ACTMAP Actin maturation protease in Homo sapiens

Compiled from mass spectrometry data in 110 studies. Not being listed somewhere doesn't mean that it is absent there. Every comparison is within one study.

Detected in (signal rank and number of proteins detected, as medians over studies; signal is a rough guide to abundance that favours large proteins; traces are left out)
• KM12 cells; no. 1400 of 4300 (1 study)
• iPSC-derived midbrain progenitor cells; no. 2100 of 6700 (1 study)
• Merkel cell carcinoma xenograft tumor (Homo sapiens with Mus musculus); no. 2700 of 11000 (1 study)
• 2-cell embryo; no. 2500 of 6100 (1 study)
• brain organoids (Homo sapiens with Oropouche virus); no. 2300 of 5200 (1 study)
• germinal vesicle oocytes; no. 2500 of 6000 (1 study)
• blastocyst; no. 2800 of 5800 (1 study)
• H460 cells; no. 3100 of 6500 (1 study)
• Flp-In 293 cells; no. 3400 of 7700 (1 study)
• Jurkat cells; no. 3500 of 7500 (5 studies, 2400 to 5400)
• KM12C cells; no. 3300 of 6800 (1 study)
• HEK293 cells; no. 3800 of 7500 (16 studies, middle half 3500 to 4700)
• iPSC-derived dopaminergic neurons; no. 4100 of 8800 (1 study)
• A375 cells; no. 3800 of 7400 (2 studies, 3200 to 4500)
• HEK293 Flp-In cells; no. 4100 of 8400 (1 study)
• 22Rv1 cells; no. 3400 of 5800 (2 studies, 2200 to 4600)
• MV4-11 cells; no. 3900 of 7400 (3 studies, 2200 to 5900)
• MCF7 and T47D cells; no. 4000 of 7400 (1 study)
• QBI-293 cells; no. 3900 of 7000 (1 study)
• HAP1 cells; no. 4000 of 7200 (7 studies, 3000 to 5400)
• embryonic stem cells; no. 4100 of 7200 (1 study)
• HEK293T cells; no. 4400 of 8000 (10 studies, middle half 3900 to 4900)
• T-REx-293 cells; no. 4600 of 8900 (1 study)
• KM12SM cells; no. 4100 of 6700 (1 study)
• prostate cancer cells; no. 5000 of 9600 (1 study)
• SW620 cells; no. 4200 of 6800 (1 study)
• MFM223 and MDA-MB-231 cells; no. 4300 of 6900 (1 study)
• lymphoma cell lines; no. 5000 of 9100 (1 study)
• SK-N-BE(2) cells; no. 4600 of 7600 (1 study)
• RC-K8 cells; no. 4800 of 7800 (1 study)
• hESC-derived organoids; no. 4600 of 7200 (1 study)
• Flp-In T-REx 293 cells; no. 5000 of 8300 (1 study)
• K562 cells; no. 4800 of 7600 (4 studies, 3500 to 5200)
• A549 cells; no. 4800 of 7400 (4 studies, 3900 to 5500)
• HMy2.C1R cells; no. 5000 of 7700 (1 study)
• MCF-7 cells; no. 5100 of 8000 (3 studies, 2900 to 5500)
• OPM-2 cells; no. 5300 of 8100 (1 study)
• A2780 cells; no. 5100 of 7300 (1 study)
• SK-MEL-2 cells; no. 5400 of 8000 (1 study)
• SK-MEL-28 cells; no. 6300 of 11000 (1 study)
• NCI-H2030 cells; no. 5400 of 7900 (1 study)
• BLM cells; no. 5300 of 7700 (1 study)
• induced pluripotent stem cells; no. 5700 of 8800 (2 studies, 5500 to 5900)
• COR-L24 cells; no. 5700 of 8500 (1 study)
• NCI-H660 cells; no. 6100 of 9500 (1 study)
• HT-29 cells; no. 6100 of 9400 (2 studies, 5900 to 6400)
• MDA-MB-231 cells; no. 6200 of 9400 (3 studies, 5700 to 6500)
• MDA-MB-468 cells; no. 6700 of 11000 (1 study)
• iPSC-derived macrophages; no. 6300 of 9100 (1 study)
• iPSC-derived cardiomyocytes; no. 7400 of 11000 (1 study)
• Huh7 cells; no. 7400 of 11000 (1 study)
• HCT116 cells; no. 7400 of 11000 (1 study)
• 1321N1 cells; no. 7500 of 11000 (1 study)

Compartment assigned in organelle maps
• cytosol; HEK293 cells

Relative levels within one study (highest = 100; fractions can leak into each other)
• haematopoietic and lymphoid cancer cell lines 100, thyroid cancer cells 42, stomach cancer cell lines 41, lung cancer cell lines 39, down to upper aerodigestive tract cancer cell lines 21
• HCC1419 cells 100, HCC1143 cells 27, BT-20 cells 26, HCC38 cells 25, down to CAL-51 cells 16
• HCC1937 cells 100, MDA-MB-231 cells 75, MDA-MB-453 cells 69, MDA-MB-468 cells 68, down to SUM185PE cells 56
• COG-LL-394h cells 100, NALL-1 cells 81, COG-LL-356h cells 81, KOPN-8 cells 79, down to COG-LL-355h cells 44
• Jurkat cells 100, HEK293T cells 74, SK-N-AS cells 31, CAL-33 cells 16

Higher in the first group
• CB039 (24 h) vs DMSO, in human HCT-116 colon cancer cells: 1.6× (n=4)
• indisulam (24 h) vs DMSO, in human HCT116 cells: 2.2× (n=6)
• MG132 vs DMSO in complete medium, in human HEK293T cells: 2× (n=4)
• MG132 vs DMSO in cysteine-free medium, in human HEK293T cells: 2.5× (n=4)
• PHD2 and GSTP1 double knockout vs control, in human HT29 colorectal cancer cells: 2.1× (n=3)
• day 2 vs day 0 of neuronal differentiation, in H9 human embryonic stem cells differentiating into induced neurons by NGN2 induction: 1.3× (n=2)
• day 4 vs day 0 of neuronal differentiation, in H9 human embryonic stem cells differentiating into induced neurons by NGN2 induction: 1.8× (n=2)
• day 6 vs day 0 of neuronal differentiation, in H9 human embryonic stem cells differentiating into induced neurons by NGN2 induction: 1.5× (n=2)
• day 8 vs day 0 of neuronal differentiation, in H9 human embryonic stem cells differentiating into induced neurons by NGN2 induction: 1.8× (n=2)
• day 10 vs day 0 of neuronal differentiation, in H9 human embryonic stem cells differentiating into induced neurons by NGN2 induction: 1.4× (n=2)
• day 14 of neuronal differentiation vs undifferentiated iPSCs, in human KOLF2.1J iPSCs differentiated into neurons in culture: 1.6× (n=5)
• day 21 of neuronal differentiation vs undifferentiated iPSCs, in human KOLF2.1J iPSCs differentiated into neurons in culture: 1.6× (n=5)
• activation for 6 h vs unstimulated, in human Jurkat T cells: 1.8× (n=3)
• chronic BRAF-inhibitor resistant vs parental, both DMSO-treated, in human K029A melanoma cells: 1.4× (n=3)
• large cell neuroendocrine carcinoma vs adenocarcinoma, in early-stage non-small cell lung cancer tumours: 1.4× (n=10)
• long-term estrogen deprivation vs parental regular medium, in human MCF7 breast cancer cells: 1.6× (n=3)
• CD44 siRNA knockdown vs control, in human MDA-MB-468 breast cancer cells: 1.3× (n=3)
• DOT1L inhibitor plus EZH2 inhibitor vs DMSO, in human OCI-Ly8 diffuse large B cell lymphoma cells: 1.6× (n=4)
• RMC-7977 (168 h) vs DMSO, in human PANC-1 pancreatic cancer cells: 1.8× (n=3)
• sotorasib plus JWJ-01-306 vs sotorasib alone (3 days), in human pancreatic ductal adenocarcinoma cells: 1.5× (n=3)
• JNJ-64619178 plus indisulam (96 h) vs DMSO, in human PSN1 pancreatic cancer cells: 2.1× (n=8)
• day 3 vs day 0 of neuronal induction, 2D culture, in human ReNcell neural stem cells differentiated into neurons: 1.6× (n=2)
• day 8 vs day 0 of neuronal induction, 2D culture, in human ReNcell neural stem cells differentiated into neurons: 1.9× (n=2)
• day 18 vs day 0 of neuronal induction, 2D culture, in human ReNcell neural stem cells differentiated into neurons: 1.9× (n=2)
• day 3 vs day 0 of neuronal induction, 3D culture, in human ReNcell neural stem cells differentiated into neurons: 1.4× (n=2)
• day 18 vs day 0 of neuronal induction, 3D culture, in human ReNcell neural stem cells differentiated into neurons: 1.5× (n=2)
• differentiation for 10 days vs undifferentiated, wild type, in human SH-SY5Y neuroblastoma cells: 1.6× (n=3)

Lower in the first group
• gemcitabine plus JNK-IN-8 vs gemcitabine alone, in human A375 melanoma cells: quantified only in gemcitabine (n=3)
• osteogenic induction for 14 days vs growth medium (day 0), mock control cells, in human ASC/TERT1 adipose-derived mesenchymal stem cells carrying an empty vector: 1.7× (n=3)
• orthochromatic stage vs polychromatophilic stage, in FACS-sorted erythroid cells from in vitro differentiation of human CD34+ hematopoietic stem and progenitor cells: 2.5× (n=4)
• chronic heat stress 39 °C for 4 days vs 37 °C, wild type, in human HEK293T cells: 1.9× (n=3)
• Inflachromene (5 days) vs untreated, in proliferative early-passage human IMR90 lung fibroblasts: 2× (n=3)
• day 17 of differentiation vs day 0, in human induced pluripotent stem cells differentiated into keratinocytes in culture: 1.8× (n=5)
• day 11 of differentiation vs day 0 iPSCs, in human Ff-I01 iPSCs differentiated into hepatocyte-like cells in 2D culture: 2.5× (n=3)
• day 13 of differentiation vs day 0 iPSCs, in human Ff-I01 iPSCs differentiated into hepatocyte-like cells in 2D culture: 2.7× (n=3)
• day 17 of differentiation vs day 0 iPSCs, in human Ff-I01 iPSCs differentiated into hepatocyte-like cells in 2D culture: 2.4× (n=2)
• PC3 prostate cancer cells vs benign RWPE-1 cells, both in MEM, in human PC3 prostate cancer cells vs human RWPE-1 benign prostate epithelial cells: 2.4× (n=3)

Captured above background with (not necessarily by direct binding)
• TurboID-SCAPER pull-down vs untagged cells, both with combretastatin A4, in streptavidin pull-downs of biotinylated proteins from human Flp-In T-REx HEK293 cells: quantified only in SCAPER CA4 (n=2)
• HA-miniTurboID-DPP9 pull-down vs DPP9 knockout cells without bait, in streptavidin pull-downs of biotinylated proteins from human HEK293 DPP9 knockout Flp-In T-REx cells: quantified only in mTB-DPP9 bait (n=3)
• HA-miniTurboID-DPP9 S730A pull-down vs cells without bait, both with thapsigargin, in streptavidin pull-downs of biotinylated proteins from human HEK293 DPP9 knockout Flp-In T-REx cells: quantified only in mTB-DPP9 S730A bait (n=2)

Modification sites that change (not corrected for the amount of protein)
• S14 phosphorylation (Q5BKX5): 10% serum (10 min) vs untreated, in human BT-474 cells: 1.8× lower (n=4)
• S14 phosphorylation (Q5BKX5): 10% serum (10 min) vs untreated, in human cardiac myocytes (HCM) in culture: 3.6× lower (n=4)
• S14 phosphorylation (Q5BKX5): 10% serum (10 min) vs untreated, in human ML-1 cells: 1.6× lower (n=4)
• S316 phosphorylation (Q5BKX5): 10% serum (10 min) vs untreated, in human ML-1 cells: 2× lower (n=4)